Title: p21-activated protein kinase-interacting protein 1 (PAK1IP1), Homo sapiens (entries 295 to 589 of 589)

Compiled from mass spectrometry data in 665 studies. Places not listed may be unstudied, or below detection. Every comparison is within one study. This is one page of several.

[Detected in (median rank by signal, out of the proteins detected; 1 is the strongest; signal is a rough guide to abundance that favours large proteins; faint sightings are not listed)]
- A-498 cells [#3300 of 7400 (1 study)]
- NB1 cells [#3500 of 8300 (2 studies, 3200 to 3800)]
- RS4;11 cells [#3000 of 5800 (1 study)]
- T47D cells [#3000 of 5900 (3 studies, 1300 to 3300)]
- SK-OV-3 cells [#2700 of 4900 (1 study)]
- SeAx cells [#2300 of 3500 (1 study)]
- induced neurons [#3400 of 7600 (3 studies, 2100 to 4800)]
- HUVEC-CS cells [#3000 of 5900 (1 study)]
- HPAC cells [#3100 of 6100 (1 study)]
- SK-N-BE(2) cells [#3200 of 6600 (2 studies, 1900 to 4400)]
- MRC-5 cells (Homo sapiens with Simian adenovirus Y25 with Severe acute respiratory syndrome coronavirus 2) [#3000 of 5900 (1 study)]
- telencephalic organoids [#3000 of 5900 (1 study)]
- neural progenitor cells [#3400 of 7300 (3 studies, 2100 to 4000)]
- lymphoma cell lines [#3800 of 9100 (1 study)]
- Burkitt lymphoma tumor [#2800 of 4900 (1 study)]
- pericytes [#3200 of 6500 (1 study)]
- retinal pigment epithelium [#3400 of 7100 (1 study)]
- lung adenocarcinoma cells [#3400 of 7100 (2 studies, 960 to 5800)]
- SIG-M5 cells [#3100 of 5800 (1 study)]
- Kasumi-1 cells [#2700 of 4500 (3 studies, 2400 to 3000)]
- prostate cancer cells [#3700 of 8400 (2 studies, 2500 to 4900)]
- KM12C cells [#3300 of 6800 (1 study)]
- CaOV3 cells [#2900 of 5000 (1 study)]
- peripheral blood AML blasts [#3000 of 5500 (1 study)]
- OCI-Ly1 cells [#3700 of 7900 (1 study)]
- AMO-1 cells [#3000 of 5300 (1 study)]
- ovarian tumor [#3600 of 7700 (2 studies, 3100 to 4100)]
- iPSC-derived midbrain progenitor cells [#3400 of 6700 (1 study)]
- KURAMOCHI cells [#3000 of 5100 (1 study)]
- Capan-2 cells [#2900 of 4900 (1 study)]
- mesenchymal stem cells [#3500 of 6900 (2 studies, 2500 to 4500)]
- EGI-1 cells [#3200 of 5800 (1 study)]
- coronary artery endothelial cells [#2900 of 4800 (2 studies, 2700 to 3000)]
- skin fibroblasts [#3600 of 7300 (2 studies, 2900 to 4200)]
- OCI-AML3 cells [#3300 of 6000 (1 study)]
- pericytes (Homo sapiens with Human immunodeficiency virus 1 with Severe acute respiratory syndrome coronavirus 2) [#3400 of 6500 (1 study)]
- memory T cells [#3100 of 5500 (1 study)]
- astrocytes (Homo sapiens with Human immunodeficiency virus 1 with Severe acute respiratory syndrome coronavirus 2) [#3200 of 5600 (1 study)]
- TT cells [#3800 of 8100 (1 study)]
- astrocytes [#3200 of 5600 (1 study)]
- cerebral organoids [#3600 of 7200 (4 studies, 3200 to 3900)]
- SiHa cells (Homo sapiens with Human papillomavirus type 16) [#2700 of 3900 (1 study)]
- bone marrow plasma cells [#3300 of 5900 (1 study)]
- HCT-15 cells [#3200 of 5400 (1 study)]
- pancreatic stellate cells [#2800 of 4200 (1 study)]
- aortic smooth muscle cells [#3200 of 5300 (1 study)]
- CD34+ hematopoietic stem/progenitor cells [#3600 of 7000 (1 study)]
- SU.86.86 cells [#3900 of 7900 (1 study)]
- lung tumor [#3600 of 6800 (2 studies, 3200 to 4000)]
- MFM223 and MDA-MB-231 cells [#3700 of 6900 (1 study)]
- keratinocytes [#3000 of 4600 (2 studies, 2800 to 3200)]
- prostate cancer organoids [#3700 of 7100 (1 study)]
- naive pluripotent stem cells [#2900 of 4300 (1 study)]
- BJ-5ta cells [#3600 of 6400 (1 study)]
- pancreatic tumor [#4000 of 8200 (2 studies, 3700 to 4300)]
- pleura [#3300 of 5500 (1 study)]
- astrocytes (Homo sapiens with Severe acute respiratory syndrome coronavirus 2) [#3300 of 5600 (1 study)]
- pericytes (Homo sapiens with Severe acute respiratory syndrome coronavirus 2) [#3600 of 6500 (1 study)]
- GSC456 glioblastoma stem cells [#3800 of 7000 (1 study)]
- cancer-associated fibroblasts [#3700 of 6700 (2 studies, 3500 to 3900)]
- peripheral blood mononuclear cells [#3500 of 5900 (3 studies, 2500 to 3600)]
- HepAD38 cells [#3000 of 4400 (1 study)]
- A549-hACE2 cells (Homo sapiens with Severe acute respiratory syndrome coronavirus 2) [#3700 of 6700 (1 study)]
- brain microvascular endothelial cells [#3700 of 6500 (2 studies, 2800 to 4500)]
- aortic endothelial cells [#4200 of 8600 (1 study)]
- pancreas [#3300 of 5400 (2 studies, 3000 to 3700)]
- A549 cells (Homo sapiens with Influenza B virus) [#3300 of 5300 (1 study)]
- endothelial cells [#3000 of 4300 (1 study)]
- A549-hACE2 cells [#3700 of 6700 (1 study)]
- MD55A3 cells [#4000 of 7700 (1 study)]
- AML blasts [#3500 of 5800 (2 studies)]
- brain endothelial cells [#4300 of 8500 (1 study)]
- THP-1 cells (Homo sapiens with Semliki Forest virus) [#3200 of 4900 (1 study)]
- MRC-5 cells [#3600 of 5900 (1 study)]
- iPSC-derived myoblasts [#3500 of 5700 (1 study)]
- HFF-1 cells (Homo sapiens with Human betaherpesvirus 5) [#3300 of 5100 (1 study)]
- 143B cells [#3100 of 4500 (1 study)]
- microglia [#4000 of 7200 (1 study)]
- SW1990 cells [#4000 of 7000 (1 study)]
- liver sinusoidal endothelial cells [#3900 of 6800 (1 study)]
- cholangiocytes [#4100 of 7500 (1 study)]
- dermal microvascular endothelial cells [#3900 of 6700 (2 studies, 3800 to 4000)]
- metastatic pancreatic ductal adenocarcinoma tumor [#4000 of 7000 (1 study)]
- Ewing sarcoma cells [#4100 of 7300 (1 study)]
- colon organoids [#4200 of 7500 (1 study)]
- pancreatic islets [#3700 of 5800 (2 studies, 3200 to 4200)]
- low-grade serous ovarian carcinoma cell lines [#3600 of 5500 (1 study)]
- medulloblastoma tumor [#4400 of 8300 (1 study)]
- LS1034 cells [#4300 of 7900 (1 study)]
- breast [#4000 of 6600 (2 studies, 3100 to 4900)]
- urothelial cells [#4300 of 7500 (1 study)]
- A549-ACE2 cells (Homo sapiens with Severe acute respiratory syndrome-related coronavirus) [#3700 of 5700 (1 study)]
- lung [#4900 of 9800 (2 studies, 4300 to 5500)]
- urothelial cells (Homo sapiens with BK polyomavirus) [#4300 of 7500 (1 study)]
- luminal progenitor cells [#3800 of 5800 (1 study)]
- articular chondrocytes [#4200 of 7200 (1 study)]
- dermal fibroblasts [#4100 of 6400 (3 studies, 3100 to 4500)]
- choroid plexus organoids [#4000 of 6300 (1 study)]
- medulloblastoma [#4500 of 7700 (2 studies, 4400 to 4600)]
- IMR-90 cells [#4400 of 7500 (1 study)]
- neural stem cells [#4700 of 8400 (2 studies, 4100 to 5400)]
- tumor [#4100 of 6200 (1 study)]
- neurons [#3900 of 5800 (1 study)]
- head and neck squamous cell carcinoma tumor [#5000 of 9200 (1 study)]
- QBI-293 cells [#4400 of 7000 (1 study)]
- double-positive cells [#4000 of 5800 (1 study)]
- kidney endothelial cells [#4900 of 8500 (1 study)]
- renal proximal tubular epithelial cells (Homo sapiens with BK polyomavirus) [#4600 of 7500 (1 study)]
- lung endothelial cells [#4900 of 8500 (1 study)]
- hESC-derived organoids [#4500 of 7200 (1 study)]
- renal proximal tubular epithelial cells [#4600 of 7500 (1 study)]
- liver endothelial cells [#4900 of 8400 (1 study)]
- glioblastoma cells [#5000 of 8700 (2 studies, 3200 to 6900)]
- colon goblet cells [#4500 of 6800 (1 study)]
- SKOV3-IP1 cells [#4300 of 6300 (1 study)]
- cardiac endothelial cells [#5000 of 8400 (1 study)]
- skin organoid epidermis [#4600 of 7100 (1 study)]
- mammary xenograft tumor (Homo sapiens with Mus musculus) [#5000 of 8100 (1 study)]
- cardiac organoids [#4500 of 6600 (1 study)]
- kidney tubulointerstitium [#4600 of 6800 (1 study)]
- blood outgrowth endothelial cells [#5200 of 8300 (1 study)]
- transplanted colon organoids [#4700 of 6700 (1 study)]
- pancreatic neuroendocrine neoplasm [#4800 of 7000 (1 study)]
- iPSC-derived retinal pigment epithelium [#5200 of 7600 (1 study)]
- iPSC-derived macrophages [#6000 of 9100 (1 study)]

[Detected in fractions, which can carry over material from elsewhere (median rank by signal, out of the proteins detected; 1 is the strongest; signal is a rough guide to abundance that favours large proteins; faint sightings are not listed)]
- ASC52telo cells, extracellular vesicles [#250 of 3700 (1 study)]
- Huh7 cells, nucleus [#380 of 4200 (1 study)]
- U2OS cells, chromatin [#520 of 4400 (2 studies, 490 to 540)]
- HEK293 cells, chromatin [#670 of 4500 (1 study)]
- HCT116 cells, nucleus [#500 of 2500 (2 studies, 400 to 610)]
- RPE1 cells, chromatin [#770 of 4600 (1 study)]
- HEK293 cells, Sarkosyl-soluble fraction [#670 of 3300 (1 study)]
- HAP1 cells, nucleus [#620 of 2400 (1 study)]
- foreskin fibroblasts, nucleus [#860 of 4500 (1 study)]
- naive pluripotent stem cells, chromatin [#1000 of 5600 (1 study)]
- HEK293F cells, nucleus [#1100 of 5100 (1 study)]
- KBM-7 cells, chromatin [#900 of 3200 (1 study)]
- U2OS cells, nucleus [#920 of 3100 (1 study)]
- iPSC-derived cardiac fibroblast matrix, decellularized extracellular matrix [#1300 of 5700 (1 study)]
- HEK293T cells, microsomes [#1500 of 6400 (1 study)]
- fibroblasts, nucleus [#1600 of 6600 (1 study)]
- fibroblasts, nucleus (Homo sapiens with Murine respirovirus) [#1600 of 6600 (1 study)]

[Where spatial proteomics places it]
- nucleus [U2OS cells, NCI-H1975 cells, NCI-H727 cells, Flp-In 293 cells, CFBE41o- cells]
- nucleus, including nucleolus [HCC827 cells, MCF7 cells, NCI-H322 cells]

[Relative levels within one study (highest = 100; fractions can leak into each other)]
- CAL-51 cells 100, BT-20 cells 64, SUM149PT cells 64, MDA-MB-157 cells 64, down to HCC1419 cells 47
- induced pluripotent stem cells 100, embryoid bodies 83, foreskin fibroblasts 55
- KG-1 cells 100, ME-1 cells 82, UT-7 cells 78, PL-21 cells 77, down to THP-1 cells 33
- A375 cells 100, G-361 cells 78, RPMI-7951 cells 74, SH-4 cells 56, down to SK-MEL-1 cells 42
- KYSE-270 cells 100, COR-L24 cells 36, TT cells 24, SU.86.86 cells 22
- induced pluripotent stem cells 100, HUVEC 27, iPSC-derived endothelial cells 23
- HCT116 cells 100, HEK293T cells 80, U2OS cells 60, RPE1 cells 54
- PLC/PRF/5 cells 100, HuH-1 cells 86, HLE cells 78, HLF cells 75, down to Huh7 cells 25
- SK-MEL-147 cells 100, NCI-H2030 cells 92, SK-MEL-2 cells 74, BLM cells 68, down to MCF7 cells 32
- PANC-1 cells 100, MIA PaCa-2 cells 70, AsPC-1 cells 63, HPAC cells 52, down to Panc 10.05 cells 21
- A549 cells 100, RKO cells 48, HepG2 cells 42, K562 cells 33, down to U2OS cells 7
- PLC/PRF/5 cells 100, HuH-1 cells 87, HLE cells 78, HLF cells 75, down to Huh7 cells 25
- ES-2 cells 100, JHOC-5 cells 88, OVSAHO cells 78, IGROV1 cells 67, down to KURAMOCHI cells 42
- fractions of neural stem cells: nucleus 100, whole 30, cytosol 27
- fractions of HEK293T cells: microsomes 100, REEP5-positive ER membrane vesicles 40, whole 32
- fractions of HEK293T cells: microsomes 100, SEC61b-positive ER membrane vesicles 62, whole 37

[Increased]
- human A375 melanoma cells; riboflavin-deficient vs 1 µM riboflavin medium, 144 h: 1.6× (n=5)
- human A375 melanoma cells; CR-1-31-B (10 nM, 36 h) vs DMSO: 1.5× (n=4)
- human CD4+ T cells infected in vitro with wild-type HIV-1; tazemetostat vs DMSO, wild-type HIV-1 infection: 1.5× (n=6)
- laser-microdissected epithelial cells from human fallopian tube lesions and high-grade serous carcinoma; invasive carcinoma vs FOXJ1-negative epithelium: 1.8× (n=6)
- human HMC3 microglial cells; narciclasine (24 h) vs DMSO: 1.5× (n=3)
- polysomes isolated from human Huh7 cells; poliovirus (4 h) vs mock: 3.2× (n=3)
- human induced pluripotent stem cells 201B7 vs human dermal fibroblasts HDF1388 in culture; iPSC 201B7 vs parental dermal fibroblasts: 2.6× (n=3)
- liver tissue from patients with hepatocellular carcinoma; hepatocellular carcinoma tumor vs adjacent non-tumor tissue: 3.2× (n=124)
- immune cell-depleted cell pellets (tumor, hepatocyte and stromal cells) from liver tissue of patients with hepatocellular carcinoma; hepatocellular carcinoma tumor vs adjacent non-tumorous liver: 2.1× (n=29)
- human LNCaP cells grown in charcoal-stripped serum medium; 10 nM R1881 vs ethanol vehicle: 2.5× (n=3)
- lung tissue of non-small cell lung cancer patients; lung tumor vs normal tumor-adjacent tissue: 1.8× (n=25)
- human induced pluripotent stem cell-derived retinal pigment epithelium monolayers; 12 h after enzymatic dissociation vs undissociated monolayer: 1.4× (n=3)
- human induced pluripotent stem cell-derived retinal pigment epithelium monolayers; 48 h after enzymatic dissociation vs undissociated monolayer: 1.5× (n=3)
- in vitro differentiated human SGBS adipocytes; 10 µM TBBPA vs DMSO (8 days): 1.5× (n=4)
- human SW620 colorectal adenocarcinoma cells vs human SW480 colorectal adenocarcinoma cells; SW620 vs SW480 cells: 1.4× (n=3)
- chromatin fraction of human U2OS cells; H2O2 (60 min) vs untreated: 2.7× (n=4)
- human UM-Chor1 chordoma cells expressing Cas9; TBXT-inhibiting DARPin D4 vs control DARPin E3_5, both with non-targeting sgRNA: 1.7× (n=3)
- human UM-Chor1 chordoma cells expressing Cas9; TBXT-inhibiting DARPin D4 vs control DARPin E3_5, both with IGFBP3 knockout: 1.6× (n=3)

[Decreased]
- human cerebral organoids derived from stem cells; day 43 vs day 0 of differentiation: 1.6× (n=4)
- human cerebral organoids derived from stem cells; day 70 vs day 0 of differentiation: 1.7× (n=4)
- human cerebral organoids derived from stem cells; day 120 vs day 0 of differentiation: 1.8× (n=4)
- 10-week cortical organoids differentiated from human induced pluripotent stem cells vs human induced pluripotent stem cells (UCLiOO017-A-1 line); cortical organoids (IDMA medium) vs undifferentiated iPSCs: 2.2× (n=3)
- 10-week cortical organoids differentiated from human induced pluripotent stem cells vs human induced pluripotent stem cells (UCLiOO017-A-1 line); cortical organoids (BrainPhys medium) vs undifferentiated iPSCs: 1.9× (n=3)
- embryoid bodies differentiated from human H9 embryonic stem cells vs human H9 embryonic stem cells; embryoid body differentiation vs undifferentiated stem cells: 1.3× (n=3)
- embryoid bodies differentiated from human HS980 embryonic stem cells vs human HS980 embryonic stem cells; embryoid body differentiation vs undifferentiated stem cells: 1.4× (n=3)
- human EW-7 Ewing sarcoma cells with doxycycline-inducible EWSR1-FLI1 shRNA; doxycycline-induced EWSR1-FLI1 knockdown vs untreated: 1.8× (n=3)
- human gingival fibroblasts cultured in vitro; HSV-1 infection 36 h vs 0 h: 1.7× (n=3)
- human gingival fibroblasts cultured in vitro; HSV-1 infection 48 h vs 0 h: 1.5× (n=3)
- human HEK293T cells; chronic heat stress 39 °C for 4 days vs 37 °C, wild type: 1.8× (n=3)
- human HEK293T cells; chronic heat stress 39 °C for 4 days vs 37 °C, Hsp90α knockout: 2.7× (n=3)
- human HEK293T cells; chronic heat stress 39 °C for 4 days vs 37 °C, Hsp90β knockout: 2.7× (n=3)
- human HFFF-TERT telomerase-immortalised foreskin fibroblasts; MVA infection (12 h) vs mock-infected: 1.4× (n=2)
- human HFFF-TERT telomerase-immortalised foreskin fibroblasts; MVA infection (18 h) vs mock-infected: 1.6× (n=2)
- human HT-1080 fibrosarcoma cells; miR-940 overexpression vs control pre-miR transfection: 1.6× (n=4)
- human imBMEP-A immortalized bone marrow erythroid progenitor cells; day 7 vs day 0 of differentiation: 11× (n=8)
- proliferative early-passage human IMR90 lung fibroblasts; DMAG-17 (3 days) vs untreated: 1.5× (n=3)
- induced hepatocytes differentiated from human iPSCs in culture vs human induced pluripotent stem cells; induced hepatocytes vs iPSCs, both control: 4.2× (n=5)
- human hiPSC-derived Ngn2-induced neurons vs human hiPSCs; Ngn2-induced neurons (18 days) vs hiPSCs: 1.5× (n=2)
- H9 human embryonic stem cells differentiating into induced neurons by NGN2 induction; day 1 vs day 0 of neuronal differentiation: 2× (n=2)
- H9 human embryonic stem cells differentiating into induced neurons by NGN2 induction; day 2 vs day 0 of neuronal differentiation: 3.2× (n=2)
- H9 human embryonic stem cells differentiating into induced neurons by NGN2 induction; day 4 vs day 0 of neuronal differentiation: 3.2× (n=2)
- H9 human embryonic stem cells differentiating into induced neurons by NGN2 induction; day 6 vs day 0 of neuronal differentiation: 3.2× (n=2); this study has 3 more such comparisons
- human iPSC-derived cells carrying doxycycline-inducible NGN2, cultured feeder-free; day 7 of neuronal induction vs undifferentiated iPSCs: 3.2× (n=3)
- human iPSC-derived cells carrying doxycycline-inducible NGN2, cultured feeder-free; day 14 of neuronal induction vs undifferentiated iPSCs: 3.2× (n=3)
- human iPSC-derived cardiomyocytes; day 60 vs day 5 of maturation, wild type: 7.7× (n=3)
- human iPSC-derived endothelial cells vs human induced pluripotent stem cells; iPSC-derived endothelial cells (day 21) vs undifferentiated iPSCs: 3.3× (n=3)
- human induced pluripotent stem cells differentiated into keratinocytes in culture; day 17 of differentiation vs day 0: 2.6× (n=5)
- human KOLF2.1J iPSCs differentiated into neurons in culture; day 10 of neuronal differentiation vs undifferentiated iPSCs: 2.3× (n=5)
- human KOLF2.1J iPSCs differentiated into neurons in culture; day 14 of neuronal differentiation vs undifferentiated iPSCs: 3× (n=5)
- human KOLF2.1J iPSCs differentiated into neurons in culture; day 21 of neuronal differentiation vs undifferentiated iPSCs: 2.6× (n=5)
- human KOLF2.1J iPSCs differentiated into neurons in culture; day 28 of neuronal differentiation vs undifferentiated iPSCs: 2.9× (n=5)
- human NGN3-inducible iPSC-derived neurons (NGN3m line) differentiated in culture; day 5 vs day 0 of doxycycline-induced NGN3 differentiation: 1.5× (n=3)
- human NGN3-inducible iPSC-derived neurons (NGN3m line) differentiated in culture; day 5 vs day 3 of doxycycline-induced NGN3 differentiation: 1.7× (n=3)
- human Ff-I01 iPSCs differentiated into hepatocyte-like cells in 2D culture; day 11 of differentiation vs day 0 iPSCs: 2× (n=3)
- human Ff-I01 iPSCs differentiated into hepatocyte-like cells in 2D culture; day 13 of differentiation vs day 0 iPSCs: 2.2× (n=3)
- human Ff-I01 iPSCs differentiated into hepatocyte-like cells in 2D culture; day 17 of differentiation vs day 0 iPSCs: 2.2× (n=2)
- human Ff-I01 iPSCs differentiated into hepatocyte-like cells in 2D culture; day 21 of differentiation vs day 0 iPSCs: 2.6× (n=3)
- lysosomes isolated by Lyso-IP from human K562 CRISPRi cells (total lysosomal extract); ATP6V1E1 knockdown vs non-targeting control: 1.9× (n=3)
- human LUHMES cells differentiated towards neurons in culture; day 15 of differentiation vs day 0, wild type: 4× (n=3)
- human MCF10A cells; TGF-β1 (10 days) vs untreated: 1.3× (n=2)
- human MDA-MB-231 breast cancer cells; palbociclib (7 days) vs DMSO, in serum-containing medium: 2.1× (n=2)
- human MDA-MB-231 breast cancer cells; palbociclib (7 days) vs DMSO, serum-free medium for the last 24 h: 1.6× (n=3)
- human MO3.13 oligodendroglial cell line; PMA vs untreated: 1.5× (n=3)
- primary human myotubes differentiated in culture from skeletal muscle myoblasts in serum-free medium; IGF1 supplementation vs none, day 7 of differentiation: 1.6× (n=4)
- primary human myotubes differentiated in culture from skeletal muscle myoblasts in serum-free medium; IGF1 supplementation vs none, day 8 of differentiation: 1.9× (n=4)
- primary human myotubes differentiated in culture from skeletal muscle myoblasts in serum-free medium; IGF1 supplementation vs none, day 10 of differentiation: 1.7× (n=4)
- primary human myotubes differentiated in culture from skeletal muscle myoblasts in serum-free medium; day 10 vs day 1 of differentiation, with IGF1: 2× (n=4)
- human PaTu-8902 pancreatic cancer cells; 500 nM brequinar (7 days) vs DMSO: 1.7× (n=3)
- human PaTu-8902 pancreatic cancer cells; 5 uM brequinar (7 days) vs DMSO: 2.6× (n=3)
- human PaTu-8988T pancreatic cancer cells; 5 uM brequinar (24 h) vs DMSO: 1.3× (n=3)
- human RD-ES Ewing sarcoma cells with doxycycline-inducible EWSR1-FLI1 shRNA; doxycycline-induced EWSR1-FLI1 knockdown vs untreated: 1.6× (n=3)
- human ReNcell neural stem cells differentiated into neurons; day 3 vs day 0 of neuronal induction, 2D culture: 1.7× (n=2)
- human ReNcell neural stem cells differentiated into neurons; day 8 vs day 0 of neuronal induction, 2D culture: 2.2× (n=2)
- human ReNcell neural stem cells differentiated into neurons; day 18 vs day 0 of neuronal induction, 2D culture: 1.9× (n=2)
- human ReNcell neural stem cells differentiated into neurons; day 3 vs day 0 of neuronal induction, 3D culture: 1.5× (n=2)
- human ReNcell neural stem cells differentiated into neurons; day 18 vs day 0 of neuronal induction, 3D culture: 1.4× (n=2)
- human RPE1 cells arrested in G1 with palbociclib; palbociclib 6 days vs 2 days: 1.3× (n=3)
- human SH-SY5Y neuroblastoma cells; retinoic acid (7 days) vs vehicle: quantified only in vehicle 7 d (n=3)
- human SH-SY5Y neuroblastoma cells; differentiated vs undifferentiated, wild type: 1.9× (n=3)
- human SH-SY5Y neuroblastoma cells; FT671 vs DMSO, undifferentiated: 1.7× (n=3)
- human SH-SY5Y neuroblastoma cells; retinoic acid in 10% FBS for 6 days vs undifferentiated: 1.8× (n=3)
- human SH-SY5Y neuroblastoma cells; retinoic acid in 3% FBS for 6 days vs undifferentiated: 1.6× (n=3)
- human SH-SY5Y neuroblastoma cells; retinoic acid then retinoic acid plus TPA in 3% FBS for 6 days vs undifferentiated: 1.8× (n=3)
- human naive pluripotent stem cells differentiated in 2D culture toward trophectoderm; 2% DMSO vs N2B27 medium without DMSO: 1.7×
- human WI-38 fibroblast cells; aging vs control: 1.9×

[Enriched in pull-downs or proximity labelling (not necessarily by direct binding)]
- co-immunoprecipitations from human A549-ACE2 cells; anti-SND1 pull-down vs IgG, uninfected cells: 2.5× (n=2)
- co-immunoprecipitations from human A549-ACE2 cells; anti-SND1 pull-down vs IgG, SARS-CoV-2 infected cells: 2× (n=2)
- immunoprecipitates from human chronic lymphocytic leukemia cells vs immunoprecipitates from human B-cell lysates; TCL1A antibody pull-down vs IgG isotype control: quantified only in CLL TCL1A IP (n=3)
- anti-GFP pull-downs from human cultured cells; GFP-TAF2-IDR pull-down vs control pull-down: 2.4× (n=4)
- streptavidin pull-downs from human cultured cells expressing BirA*-Flag fusions; PHB2-BirA*-Flag pull-down vs BirA*-Flag alone: 3.7× (n=3)
- tagged-bait pull-downs from human Flp-In T-REx 293 cells; ADAR1 p110 wild-type bait vs GFP control bait, interferon treated: quantified only in p110 WT IFN (n=3)
- tagged-bait pull-downs from human Flp-In T-REx 293 cells; ADAR1 p150 wild-type bait vs GFP control bait, interferon treated: quantified only in p150 WT IFN (n=3)
- BioID proximity-labeling pull-downs from human Flp-In T-REx 293 cells; BirA-ADAR1 p110 vs BirA-GFP, untreated: quantified only in p110 untreated (n=3)
- BioID proximity-labeling pull-downs from human Flp-In T-REx 293 cells; BirA-ADAR1 p110 EAA mutant vs BirA-GFP, untreated: quantified only in p110 EAA untreated (n=3)
- anti-GFP pull-downs from human HCT116 cells; UTP4-GFP pull-down vs control: 3.2× (n=3)
- GFP-trap pull-downs from human HCT116 cells; GTPBP4-GFP pull-down vs untagged control: 2.2× (n=3)
- anti-GFP pull-downs from human HEK293 cells expressing ZCCHC4-GFP vs anti-GFP pull-downs from human HEK293 cells expressing GFP; ZCCHC4-GFP pull-down vs GFP alone: quantified only in ZCCHC4-GFP (n=6)
- streptavidin pull-downs of biotinylated proteins from human HEK293 Flp-In T-REx cells expressing FLAG-TurboID constructs; full-length RNPS1-TurboID vs NLS-TurboID control: quantified only in RNPS1 full-length (n=4)
- streptavidin pull-downs of biotinylated proteins from human HEK293 Flp-In T-REx cells expressing FLAG-TurboID constructs; RNPS1 C-terminal deletion-TurboID vs NLS-TurboID control: quantified only in RNPS1 DelC (n=4)
- streptavidin pull-downs of biotinylated proteins from human HEK293 Flp-In T-REx cells expressing Myc-UltraID constructs; full-length RNPS1-UltraID vs NLS-UltraID control: quantified only in RNPS1 full-length (n=4)
- pull-downs with recombinant AMP-Rlig1 from lysates of human HEK293 Rlig1-knockout cells vs pull-downs with beads alone from lysates of human HEK293 Rlig1-knockout cells; AMP-Rlig1 pull-down vs bead control, unstressed cells: quantified only in AMP-Rlig1 (n=3)
- anti-Flag pull-downs from human HEK293 cells stably expressing Flag vector or Flag-GNL3; Flag-GNL3 pull-down vs Flag vector control pull-down: quantified only in Flag-GNL3 (n=3)
- Strep pull-downs from human HEK293T cells; Strep-Nsp8 (with Nsp7) pull-down vs mock-transfected control pull-down: 3× (n=3)
- anti-FLAG pull-downs from human HEK293T cells transfected with N-terminal Strep-Flag-tagged constructs; CEP70 CC1-2 fragment pull-down vs RAF1 control pull-down: 95× (n=6)
- human Group 3 medulloblastoma cells; NDP52 IP vs control IP, both irradiated: quantified only in NDP52 IP irradiated (n=3)
- anti-EVI1 immunoprecipitates from nuclear lysates of human MUTZ3 cells vs IgG control immunoprecipitates from nuclear lysates of human MUTZ3 cells; EVI1 IP vs IgG IP, in 4x PLASS control cells: quantified only in EVI1 IP PLASS (n=3)
- anti-EVI1 immunoprecipitates from nuclear lysates of human MUTZ3 cells vs IgG control immunoprecipitates from nuclear lysates of human MUTZ3 cells; EVI1 IP vs IgG IP, in 4x PLDLS cells: quantified only in EVI1 IP PLDLS (n=3)
- GFP-Trap pull-downs from human U2OS cells with doxycycline-inducible GFP-FAM111 constructs; GFP-FAM111A wild type with doxycycline vs no doxycycline: quantified only in FAM111A WT (n=3)

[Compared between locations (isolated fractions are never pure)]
- Homo sapiens CD4+ T cells; nucleus vs cytosol, resting cells: 5× higher (n=3)
- Homo sapiens; fibroblasts vs iPSCs: 1.8× lower (n=3)
- Homo sapiens; foreskin fibroblasts vs HS980 embryonic stem cells: 1.5× lower (n=3)
- Homo sapiens foreskin fibroblasts; nuclear vs cytoplasmic fraction, mock-infected: 14× higher (n=3)
- Homo sapiens HEK293F cells; nuclear fraction vs cytoplasmic fraction: 8.2× higher (n=4)
- human HEK293T cells expressing cleavable epitope-tagged REEP5; microsomes vs cell lysate: 2.9× higher (n=3)
- human HEK293T cells expressing cleavable epitope-tagged SEC61b; microsomes vs cell lysate: 2.7× higher (n=3)
- Homo sapiens; HepG2 cells vs PH5CH hepatocytes: 1.7× higher (n=3)
- Homo sapiens; HLE cells vs PH5CH hepatocytes: 1.8× higher (n=3)
- Homo sapiens; HUVECs vs iPSCs: 3.5× lower (n=3)
- Homo sapiens; KURAMOCHI vs OVSAHO cells: 1.8× lower (n=6)
- human neural stem cells; nucleus vs whole cell input: 3.1× higher (n=4)
- human neural stem cells; nucleus vs cytosol: 3.7× higher (n=4)
- Homo sapiens; islets vs exocrine tissue, non-pregnant: 1.8× lower (n=6)

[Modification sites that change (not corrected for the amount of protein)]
- K117 acetylation (Q9NWT1): human HAP1 cells; HDAC3 knockout with catalytically inactive HDAC3 vs wild type: 1.3× higher (n=3)
- S320 phosphorylation (Q9NWT1): human NCI-H358 lung cancer cells; MRTX1257 (24 h) vs DMSO: 1.7× lower (n=4)
- S320 phosphorylation (Q9NWT1): human MIA PaCa-2 pancreatic cancer cells; MRTX1257 (24 h) vs DMSO: 1.7× lower (n=4)
- S320 phosphorylation (Q9NWT1): human OVCAR5 ovarian cancer cells; cisplatin for 24 h vs untreated, V5-CT45 cells: 2.2× lower (n=4)
- S320 phosphorylation (Q9NWT1): human PANC-1 pancreatic carcinoma cells; vvDD-IL2 vaccinia virus infection vs mock: 1.3× lower (n=4)
- S320 phosphorylation (Q9NWT1): human RPE1 epithelial cells; DYRK1B-SFB overexpression (doxycycline, 36 h) vs DYRK1B control line: 1.8× lower (n=2)
- S320 phosphorylation (Q9NWT1): human RPE-1 retinal pigment epithelial cells; DYRK1A(WT)-SFB overexpression vs parental: 1.6× lower (n=4)
- S320 phosphorylation (Q9NWT1): human RPE-1 retinal pigment epithelial cells; kinase-dead DYRK1A(K188R)-SFB vs wild-type DYRK1A-SFB overexpression: 1.8× higher (n=4)
- S320 phosphorylation (Q9NWT1): human pluripotent stem cells differentiating into cerebral organoids; 4 days vs 0 min of differentiation: 1.5× lower (n=4)
- S320 phosphorylation (Q9NWT1): human pluripotent stem cells differentiating into cerebral organoids; 8 days vs 0 min of differentiation: 1.5× lower (n=4)
- S320 phosphorylation (Q9NWT1): human SW837 colorectal cancer cells; MRTX1257 (24 h) vs DMSO: 1.4× lower (n=4)
- S320 phosphorylation (Q9NWT1): human SW837 colorectal cancer cells; MRTX1257 (72 h) vs DMSO: 1.5× lower (n=4)
- S320 phosphorylation (Q9NWT1): human U251 glioblastoma cells; 10 µM ALGERNON (72 h) vs untreated: 1.9× higher (n=4)